## Nuclear-fraction proteome of human pancreatic ductal adenocarcinoma cell lines (1 to 351 of 2808)

A nuclear fraction was prepared from the human pancreatic ductal adenocarcinoma lines CFPAC-1, HPAF-II, SU.86.86, Panc 03.27, MIA PaCa-2 and PANC-1. Its proteins were fractionated by reversed-phase chromatography, digested with trypsin and identified by LC-MS/MS, with abundance estimated from spectral counts. The study does not describe how the nuclei were isolated.

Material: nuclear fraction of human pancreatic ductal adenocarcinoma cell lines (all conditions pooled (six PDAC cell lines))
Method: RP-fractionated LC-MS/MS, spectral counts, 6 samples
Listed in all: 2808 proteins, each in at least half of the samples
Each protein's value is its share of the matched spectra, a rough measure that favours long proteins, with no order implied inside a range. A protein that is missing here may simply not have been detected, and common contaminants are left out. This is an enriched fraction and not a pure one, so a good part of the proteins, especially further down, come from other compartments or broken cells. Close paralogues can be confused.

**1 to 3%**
ACTB (Actin, cytoplasmic 1) [P60709]; HSPD1 (60 kDa heat shock protein, mitochondrial) [P10809]; KRT18 (Keratin, type I cytoskeletal 18) [P05783]; KRT19 (Keratin, type I cytoskeletal 19) [P08727]; KRT8 (Keratin, type II cytoskeletal 8) [P05787]; PRKDC (DNA-dependent protein kinase catalytic subunit) [P78527]; VIM (Vimentin) [P08670].

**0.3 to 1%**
ACTA2 (Actin, aortic smooth muscle) [P62736]; ACTN4 (Alpha-actinin-4) [O43707]; AHNAK (Neuroblast differentiation-associated protein AHNAK) [Q09666]; ANXA2 (Annexin A2) [P07355]; ATP5F1B (ATP synthase F(1) complex subunit beta, mitochondrial) [P06576]; CANX (Calnexin) [P27824]; CTNNA1 (Catenin alpha-1) [P35221]; DHX9 (ATP-dependent RNA helicase A) [Q08211]; EEF1A2 (Elongation factor 1-alpha 2) [Q05639].
EEF2 (Elongation factor 2) [P13639]; ENO1 (Alpha-enolase) [P06733]; EZR (Ezrin) [P15311]; FASN (Fatty acid synthase) [P49327]; FLNA (Filamin-A) [P21333]; FLNB (Filamin-B) [O75369]; GAPDH (Glyceraldehyde-3-phosphate dehydrogenase) [P04406]; HNRNPK (Heterogeneous nuclear ribonucleoprotein K) [P61978]; HNRNPL (Heterogeneous nuclear ribonucleoprotein L) [P14866].
HNRNPU (Heterogeneous nuclear ribonucleoprotein U) [Q00839]; HSP90AB1 (Heat shock protein HSP 90-beta) [P08238]; HSPA8 (Heat shock cognate 71 kDa protein) [P11142]; ITGA2 (Integrin alpha-2) [P17301]; KRT7 (Keratin, type II cytoskeletal 7) [P08729]; LMNA (Prelamin-A/C) [P02545]; LMNB1 (Lamin-B1) [P20700]; LRPPRC (Leucine-rich PPR motif-containing protein, mitochondrial) [P42704]; MYH9 (Myosin-9) [P35579].
MYOF (Myoferlin) [Q9NZM1]; NCL (Nucleolin) [P19338]; PKM (Pyruvate kinase PKM) [P14618]; PLEC (Plectin) [Q15149]; RPN1 (Dolichyl-diphosphooligosaccharide--protein glycosyltransferase subunit 1) [P04843]; S100A6 (Protein S100-A6) [P06703]; SF3B1 (Splicing factor 3B subunit 1) [O75533]; SLC25A5 (ADP/ATP translocase 2) [P05141]; SNRNP200 (U5 small nuclear ribonucleoprotein 200 kDa helicase) [O75643].
TGM2 (Protein-glutamine gamma-glutamyltransferase 2) [P21980]; TLN1 (Talin-1) [Q9Y490]; TUBB (Tubulin beta chain) [P07437]; VDAC1 (Non-selective voltage-gated ion channel VDAC1) [P21796]; XRCC5 (X-ray repair cross-complementing protein 5) [P13010]; XRCC6 (X-ray repair cross-complementing protein 6) [P12956].

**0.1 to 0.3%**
ACTBL2 (Beta-actin-like protein 2) [Q562R1]; ACTN1 (Alpha-actinin-1) [P12814]; AGR2 (Anterior gradient protein 2 homolog) [O95994]; AHCY (Adenosylhomocysteinase) [P23526]; ALDOA (Fructose-bisphosphate aldolase A) [P04075]; ANXA1 (Annexin A1) [P04083]; API5 (Apoptosis inhibitor 5) [Q9BZZ5]; ASPH (Aspartyl/asparaginyl beta-hydroxylase) [Q12797]; ATP1A1 (Sodium/potassium-transporting ATPase subunit alpha-1) [P05023].
ATP5F1A (ATP synthase F(1) complex subunit alpha, mitochondrial) [P25705]; ATP5PB (ATP synthase peripheral stalk subunit b, mitochondrial) [P24539]; ATP5PD (ATP synthase peripheral stalk subunit d, mitochondrial) [O75947]; BANF1 (Barrier-to-autointegration factor) [O75531]; C1QBP (Complement component 1 Q subcomponent-binding protein, mitochondrial) [Q07021]; C3 (Complement C3) [P01024]; CALR (Calreticulin) [P27797]; CAPN1 (Calpain-1 catalytic subunit) [P07384]; CCT2 (T-complex protein 1 subunit beta) [P78371].
CCT8 (T-complex protein 1 subunit theta) [P50990]; CD109 (CD109 antigen) [Q6YHK3]; CDH1 (Cadherin-1) [P12830]; CFL1 (Cofilin-1) [P23528]; CKAP4 (Cytoskeleton-associated protein 4) [Q07065]; COPG1 (Coatomer subunit gamma-1) [Q9Y678]; CORO1B (Coronin-1B) [Q9BR76]; COX5A (Cytochrome c oxidase subunit 5A, mitochondrial) [P20674]; CYB5B (Cytochrome b5 type B) [O43169].
DDX39B (Spliceosome RNA helicase DDX39B) [Q13838]; DLAT (Dihydrolipoyllysine-residue acetyltransferase component of pyruvate dehydrogenase complex, mitochondrial) [P10515]; DSG2 (Desmoglein-2) [Q14126]; DYNC1H1 (Cytoplasmic dynein 1 heavy chain 1) [Q14204]; EEF1G (Elongation factor 1-gamma) [P26641]; EIF4A3 (Eukaryotic initiation factor 4A-III) [P38919]; EIF4G1 (Eukaryotic translation initiation factor 4 gamma 1) [Q04637]; EIF5A (Eukaryotic translation initiation factor 5A-1) [P63241]; ESYT1 (Extended synaptotagmin-1) [Q9BSJ8].
FAM3C (Protein FAM3C) [Q92520]; H1-2 (Histone H1.2) [P16403]; H2AC18 (Histone H2A type 2-A) [Q6FI13]; H2AX (Histone H2AX) [P16104]; H2BC11 (Histone H2B type 1-J) [P06899]; H2BC12 (Histone H2B type 1-K) [O60814]; H3C1 (Histone H3.1) [P68431]; HADHA (Trifunctional enzyme subunit alpha, mitochondrial) [P40939]; HNRNPA1 (Heterogeneous nuclear ribonucleoprotein A1) [P09651].
HNRNPA2B1 (Heterogeneous nuclear ribonucleoproteins A2/B1) [P22626]; HNRNPAB (Heterogeneous nuclear ribonucleoprotein A/B) [Q99729]; HNRNPC (Heterogeneous nuclear ribonucleoproteins C1/C2) [P07910]; HNRNPD (Heterogeneous nuclear ribonucleoprotein D0) [Q14103]; HNRNPDL (Heterogeneous nuclear ribonucleoprotein D-like) [O14979]; HNRNPF (Heterogeneous nuclear ribonucleoprotein F) [P52597]; HNRNPH1 (Heterogeneous nuclear ribonucleoprotein H) [P31943]; HNRNPM (Heterogeneous nuclear ribonucleoprotein M) [P52272]; HNRNPUL2 (Heterogeneous nuclear ribonucleoprotein U-like protein 2) [Q1KMD3].
HSD17B12 (Very-long-chain 3-oxoacyl-CoA reductase) [Q53GQ0]; HSP90AA1 (Heat shock protein HSP 90-alpha) [P07900]; HSP90B1 (Endoplasmin) [P14625]; HSPA1A (Heat shock 70 kDa protein 1A) [P0DMV8]; HSPA5 (Endoplasmic reticulum chaperone BiP) [P11021]; HSPA9 (Stress-70 protein, mitochondrial) [P38646]; HSPG2 (Basement membrane-specific heparan sulfate proteoglycan core protein) [P98160]; ILF2 (Interleukin enhancer-binding factor 2) [Q12905]; ILF3 (Interleukin enhancer-binding factor 3) [Q12906].
IMMT (MICOS complex subunit MIC60) [Q16891]; IQGAP1 (Ras GTPase-activating-like protein IQGAP1) [P46940]; ITGA3 (Integrin alpha-3) [P26006]; ITGA6 (Integrin alpha-6) [P23229]; ITGAV (Integrin alpha-V) [P06756]; ITGB1 (Integrin beta-1) [P05556]; ITGB4 (Integrin beta-4) [P16144]; KPNB1 (Importin subunit beta-1) [Q14974]; KTN1 (Kinectin) [Q86UP2].
LDHB (L-lactate dehydrogenase B chain) [P07195]; LETM1 (Mitochondrial proton/calcium exchanger protein) [O95202]; LGALS1 (Galectin-1) [P09382]; LGALS3 (Galectin-3) [P17931]; LGALS3BP (Galectin-3-binding protein) [Q08380]; LMNB2 (Lamin-B2) [Q03252]; MATR3 (Matrin-3) [P43243]; MDH2 (Malate dehydrogenase, mitochondrial) [P40926]; MGST1 (Microsomal glutathione S-transferase 1) [P10620].
MTCH2 (Mitochondrial carrier homolog 2) [Q9Y6C9]; MYBBP1A (Myb-binding protein 1A) [Q9BQG0]; NOMO3 (BOS complex subunit NOMO3) [P69849]; NOP56 (Nucleolar protein 56) [O00567]; NPM1 (Nucleophosmin) [P06748]; NT5E (5'-nucleotidase) [P21589]; NUMA1 (Nuclear mitotic apparatus protein 1) [Q14980]; OCIAD2 (OCIA domain-containing protein 2) [Q56VL3]; PARP1 (Poly [ADP-ribose] polymerase 1) [P09874].
PCNA (Proliferating cell nuclear antigen) [P12004]; PDIA3 (Protein disulfide-isomerase A3) [P30101]; PFN1 (Profilin-1) [P07737]; PGK1 (Phosphoglycerate kinase 1) [P00558]; PHB1 (Prohibitin 1) [P35232]; POR (NADPH--cytochrome P450 reductase) [P16435]; POTEE (POTE ankyrin domain family member E) [Q6S8J3]; PPIA (Peptidyl-prolyl cis-trans isomerase A) [P62937]; PPIB (Peptidyl-prolyl cis-trans isomerase B) [P23284].
PPL (Periplakin) [O60437]; PRDX1 (Peroxiredoxin-1) [Q06830]; PRPF8 (Pre-mRNA-processing-splicing factor 8) [Q6P2Q9]; PTBP1 (Polypyrimidine tract-binding protein 1) [P26599]; RAN (GTP-binding nuclear protein Ran) [P62826]; RPL10A (Large ribosomal subunit protein uL1) [P62906]; RPL6 (Large ribosomal subunit protein eL6) [Q02878]; RPL9 (Large ribosomal subunit protein uL6) [P32969]; RPLP0 (Large ribosomal subunit protein uL10) [P05388].
RPLP1 (Large ribosomal subunit protein P1) [P05386]; RPLP2 (Large ribosomal subunit protein P2) [P05387]; RPN2 (Dolichyl-diphosphooligosaccharide--protein glycosyltransferase subunit 2) [P04844]; RSL1D1 (Ribosomal L1 domain-containing protein 1) [O76021]; RTN4 (Reticulon-4) [Q9NQC3]; S100A11 (Protein S100-A11) [P31949]; SLC25A3 (Solute carrier family 25 member 3) [Q00325]; SLC3A2 (Amino acid transporter heavy chain SLC3A2) [P08195]; SPTAN1 (Spectrin alpha chain, non-erythrocytic 1) [Q13813].
SPTBN1 (Spectrin beta chain, non-erythrocytic 1) [Q01082]; SSB (Lupus La protein) [P05455]; SYMPK (Symplekin) [Q92797]; TCP1 (T-complex protein 1 subunit alpha) [P17987]; TFRC (Transferrin receptor protein 1) [P02786]; TKT (Transketolase) [P29401]; TMED10 (Transmembrane emp24 domain-containing protein 10) [P49755]; TRIM28 (Transcription intermediary factor 1-beta) [Q13263]; TUBA1B (Tubulin alpha-1B chain) [P68363].
TUBB4B (Tubulin beta-4B chain) [P68371]; U2AF2 (Splicing factor U2AF 65 kDa subunit) [P26368]; UBA1 (Ubiquitin-like modifier-activating enzyme 1) [P22314]; UBB (Polyubiquitin-B) [P0CG47]; UQCRC2 (Cytochrome b-c1 complex subunit 2, mitochondrial) [P22695]; VCP (Transitional endoplasmic reticulum ATPase) [P55072]; VDAC2 (Non-selective voltage-gated ion channel VDAC2) [P45880].

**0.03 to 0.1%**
ACAD9 (Complex I assembly factor ACAD9, mitochondrial) [Q9H845]; ACADVL (Very long-chain specific acyl-CoA dehydrogenase, mitochondrial) [P49748]; ACLY (ATP-citrate synthase) [P53396]; ACSL3 (Fatty acid CoA ligase Acsl3) [O95573]; ADAR (Double-stranded RNA-specific adenosine deaminase) [P55265]; ANXA3 (Annexin A3) [P12429]; ANXA4 (Annexin A4) [P09525]; ANXA5 (Annexin A5) [P08758]; AP1B1 (AP-1 complex subunit beta-1) [Q10567]; AP2A2 (AP-2 complex subunit alpha-2) [O94973]; APEX1 (DNA repair nuclease/redox regulator APEX1) [P27695]; ATL3 (Atlastin-3) [Q6DD88]; ATP1B1 (Sodium/potassium-transporting ATPase subunit beta-1) [P05026]; ATP2A2 (Sarcoplasmic/endoplasmic reticulum calcium ATPase 2) [P16615]; ATP5F1C (ATP synthase F(1) complex subunit gamma, mitochondrial) [P36542]; ATP5PO (ATP synthase peripheral stalk subunit OSCP, mitochondrial) [P48047]; CAP1 (Adenylyl cyclase-associated protein 1) [Q01518]; CAPN2 (Calpain-2 catalytic subunit) [P17655]; CCT3 (T-complex protein 1 subunit gamma) [P49368]; CCT4 (T-complex protein 1 subunit delta) [P50991]; CCT5 (T-complex protein 1 subunit epsilon) [P48643]; CCT6A (T-complex protein 1 subunit zeta) [P40227]; CCT7 (T-complex protein 1 subunit eta) [Q99832]; CD44 (CD44 antigen) [P16070]; CDC42 (Cell division control protein 42 homolog) [P60953]; CDC5L (Cell division cycle 5-like protein) [Q99459]; CKAP5 (Cytoskeleton-associated protein 5) [Q14008]; COMT (Catechol O-methyltransferase) [P21964]; CORO1C (Coronin-1C) [Q9ULV4]; COX6A1 (Cytochrome c oxidase subunit 6A1, mitochondrial) [P12074].
COX7A2 (Cytochrome c oxidase subunit 7A2, mitochondrial) [P14406]; CSE1L (Exportin-2) [P55060]; CTNND1 (Catenin delta-1) [O60716]; CUL4B (Cullin-4B) [Q13620]; CYB5R3 (NADH-cytochrome b5 reductase 3) [P00387]; DAZAP1 (DAZ-associated protein 1) [Q96EP5]; DDOST (Dolichyl-diphosphooligosaccharide--protein glycosyltransferase 48 kDa subunit) [P39656]; DDX39A (ATP-dependent RNA helicase DDX39A) [O00148]; DEK (Protein DEK) [P35659]; DHX15 (ATP-dependent RNA helicase DHX15) [O43143]; DLD (Dihydrolipoyl dehydrogenase, mitochondrial) [P09622]; DLST (Dihydrolipoyllysine-residue succinyltransferase component of 2-oxoglutarate dehydrogenase complex, mitochondrial) [P36957]; ECH1 (Delta(3,5)-Delta(2,4)-dienoyl-CoA isomerase, mitochondrial) [Q13011]; EEF1B2 (Elongation factor 1-beta) [P24534]; EIF4A1 (Eukaryotic initiation factor 4A-I) [P60842]; EMD (Emerin) [P50402]; EPCAM (Epithelial cell adhesion molecule) [P16422]; ESYT2 (Extended synaptotagmin-2) [A0FGR8]; FBL (rRNA 2'-O-methyltransferase fibrillarin) [P22087]; FKBP4 (Peptidyl-prolyl cis-trans isomerase FKBP4) [Q02790]; FSCN1 (Fascin) [Q16658]; GALNT2 (Polypeptide N-acetylgalactosaminyltransferase 2) [Q10471]; GCN1 (Stalled ribosome sensor GCN1) [Q92616]; GPI (Glucose-6-phosphate isomerase) [P06744]; GSTP1 (Glutathione S-transferase P) [P09211]; H1-3 (Histone H1.3) [P16402]; H1-5 (Histone H1.5) [P16401]; H2AC11 (Histone H2A type 1) [P0C0S8]; HADHB (Trifunctional enzyme subunit beta, mitochondrial) [P55084]; HEATR1 (HEAT repeat-containing protein 1) [Q9H583].
HNRNPR (Heterogeneous nuclear ribonucleoprotein R) [O43390]; HP1BP3 (Heterochromatin protein 1-binding protein 3) [Q5SSJ5]; HSPA4 (Heat shock 70 kDa protein 4) [P34932]; IPO5 (Importin-5) [O00410]; ISG15 (Ubiquitin-like protein ISG15) [P05161]; JUP (Junction plakoglobin) [P14923]; KPNA4 (Importin subunit alpha-3) [O00629]; LDHA (L-lactate dehydrogenase A chain) [P00338]; LONP1 (Lon protease homolog, mitochondrial) [P36776]; MGST3 (Glutathione S-transferase 3, mitochondrial) [O14880]; MIA3 (Transport and Golgi organization protein 1 homolog) [Q5JRA6]; MRPL12 (Large ribosomal subunit protein bL12m) [P52815]; MT-CO2 (Cytochrome c oxidase subunit 2) [P00403]; MTREX (Exosome RNA helicase MTR4) [P42285]; MTX2 (Metaxin-2) [O75431]; MVP (Major vault protein) [Q14764]; MYH14 (Myosin-14) [Q7Z406]; NAT10 (RNA cytidine acetyltransferase) [Q9H0A0]; NCBP1 (Nuclear cap-binding protein subunit 1) [Q09161]; NDUFS2 (NADH dehydrogenase [ubiquinone] iron-sulfur protein 2, mitochondrial) [O75306]; NELFB (Negative elongation factor B) [Q8WX92]; NME2 (Nucleoside diphosphate kinase B) [P22392]; NOC2L (Nucleolar complex protein 2 homolog) [Q9Y3T9]; NOC4L (Nucleolar complex protein 4 homolog) [Q9BVI4]; NOL6 (Nucleolar protein 6) [Q9H6R4]; NOP14 (Nucleolar protein 14) [P78316]; NOP58 (Nucleolar protein 58) [Q9Y2X3]; NOP9 (Nucleolar protein 9) [Q86U38]; NPEPPS (Puromycin-sensitive aminopeptidase) [P55786]; NUP205 (Nuclear pore complex protein Nup205) [Q92621].
NUP93 (Nuclear pore complex protein Nup93) [Q8N1F7]; PCBP1 (Poly(rC)-binding protein 1) [Q15365]; PCBP2 (Poly(rC)-binding protein 2) [Q15366]; PDIA4 (Protein disulfide-isomerase A4) [P13667]; PDS5A (Sister chromatid cohesion protein PDS5 homolog A) [Q29RF7]; PDS5B (Sister chromatid cohesion protein PDS5 homolog B) [Q9NTI5]; PELP1 (Proline-, glutamic acid- and leucine-rich protein 1) [Q8IZL8]; PHB2 (Prohibitin-2) [Q99623]; PICALM (Phosphatidylinositol-binding clathrin assembly protein) [Q13492]; PIGS (GPI-anchor transamidase component PIGS) [Q96S52]; PLXNB2 (Plexin-B2) [O15031]; PNPT1 (Polyribonucleotide nucleotidyltransferase 1, mitochondrial) [Q8TCS8]; PPP1CC (Serine/threonine-protein phosphatase PP1-gamma catalytic subunit) [P36873]; PPP2R1A (Serine/threonine-protein phosphatase 2A 65 kDa regulatory subunit A alpha isoform) [P30153]; PRPF19 (Pre-mRNA-processing factor 19) [Q9UMS4]; PSMD1 (26S proteasome non-ATPase regulatory subunit 1) [Q99460]; PSMD13 (26S proteasome non-ATPase regulatory subunit 13) [Q9UNM6]; PSMD2 (26S proteasome non-ATPase regulatory subunit 2) [Q13200]; PSME2 (Proteasome activator complex subunit 2) [Q9UL46]; RAB1A (Ras-related protein Rab-1A) [P62820]; RAB2A (Ras-related protein Rab-2A) [P61019]; RAB7A (Ras-related protein Rab-7a) [P51149]; RALY (RNA-binding protein Raly) [Q9UKM9]; RBBP4 (Histone-binding protein RBBP4) [Q09028]; RCC1 (Regulator of chromosome condensation) [P18754]; RDX (Radixin) [P35241]; RECQL (ATP-dependent DNA helicase Q1) [P46063]; RNH1 (Ribonuclease inhibitor) [P13489]; RPL12 (Large ribosomal subunit protein uL11) [P30050]; RPL15 (Large ribosomal subunit protein eL15) [P61313].
RPL3 (Large ribosomal subunit protein uL3) [P39023]; RPL4 (Large ribosomal subunit protein uL4) [P36578]; RPL5 (Large ribosomal subunit protein uL18) [P46777]; RPL7 (Large ribosomal subunit protein uL30) [P18124]; RPL7A (Large ribosomal subunit protein eL8) [P62424]; RPS12 (Small ribosomal subunit protein eS12) [P25398]; RPS3 (Small ribosomal subunit protein uS3) [P23396]; SEC61B (Protein transport protein Sec61 subunit beta) [P60468]; SEC63 (Translocation protein SEC63 homolog) [Q9UGP8]; SEPTIN2 (Septin-2) [Q15019]; SEPTIN7 (Septin-7) [Q16181]; SEPTIN9 (Septin-9) [Q9UHD8]; SERPINH1 (Serpin H1) [P50454]; SET (Protein SET) [Q01105]; SF3A2 (Splicing factor 3A subunit 2) [Q15428]; SF3A3 (Splicing factor 3A subunit 3) [Q12874]; SF3B2 (Splicing factor 3B subunit 2) [Q13435]; SF3B4 (Splicing factor 3B subunit 4) [Q15427]; SFPQ (Splicing factor, proline- and glutamine-rich) [P23246]; SFXN1 (Sideroflexin-1) [Q9H9B4]; SLC25A1 (Tricarboxylate transport protein, mitochondrial) [P53007]; SLC25A13 (Electrogenic aspartate/glutamate antiporter SLC25A13, mitochondrial) [Q9UJS0]; SLC25A24 (Mitochondrial adenyl nucleotide antiporter SLC25A24) [Q6NUK1]; SLC25A6 (ADP/ATP translocase 3) [P12236]; SND1 (Staphylococcal nuclease domain-containing protein 1) [Q7KZF4]; SNRPB2 (U2 small nuclear ribonucleoprotein B'') [P08579]; SNRPD1 (Small nuclear ribonucleoprotein Sm D1) [P62314]; SNU13 (NHP2-like protein 1) [P55769]; SQOR (Sulfide:quinone oxidoreductase, mitochondrial) [Q9Y6N5]; STAG2 (Cohesin subunit SA-2) [Q8N3U4].
SUPT16H (FACT complex subunit SPT16) [Q9Y5B9]; SYNCRIP (Heterogeneous nuclear ribonucleoprotein Q) [O60506]; TARDBP (TAR DNA-binding protein 43) [Q13148]; TGFBI (Transforming growth factor-beta-induced protein ig-h3) [Q15582]; TMED2 (Transmembrane emp24 domain-containing protein 2) [Q15363]; TMEM14C (Transmembrane protein 14C) [Q9P0S9]; TMPO (Lamina-associated polypeptide 2, isoform alpha) [P42166]; TOMM22 (Mitochondrial import receptor subunit TOM22 homolog) [Q9NS69]; TPR (Nucleoprotein TPR) [P12270]; TSPO (Translocator protein) [P30536]; TUBA3C (Tubulin alpha-3C/D chain) [Q13748]; UQCRC1 (Cytochrome b-c1 complex subunit 1, mitochondrial) [P31930]; UTP20 (Small subunit processome component 20 homolog) [O75691]; VAPA (Vesicle-associated membrane protein-associated protein A) [Q9P0L0]; VARS1 (Valine--tRNA ligase) [P26640]; XPO1 (Exportin-1) [O14980]; YWHAB (14-3-3 protein beta/alpha) [P31946]; YWHAG (14-3-3 protein gamma) [P61981]; YWHAQ (14-3-3 protein theta) [P27348].

Nuclear proteins are prominent: the DNA repair kinase PRKDC and its Ku partners XRCC5 and XRCC6, nucleolin, lamins A/C and B1, hnRNPs, and the splicing factors SF3B1 and SNRNP200. The fraction is crude, however. Keratin filaments (KRT8, KRT18, KRT19) rank among the top entries, and mitochondrial (ATP5F1B, LRPPRC, VDAC1, SLC25A5) and endoplasmic reticulum (CANX, RPN1) proteins are abundant, so the list should not be read as a pure nuclear proteome.